## A0A5G2R1F2 – Ig-like domain-containing protein in Sus scrofa

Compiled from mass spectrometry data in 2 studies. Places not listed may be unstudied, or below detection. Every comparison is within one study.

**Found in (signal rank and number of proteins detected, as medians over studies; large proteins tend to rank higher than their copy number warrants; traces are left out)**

• blood serum [no. 110 of 320 (1 study)]
• vocal fold [no. 670 of 1600 (1 study)]
• small intestine submucosa [no. 670 of 1300 (1 study)]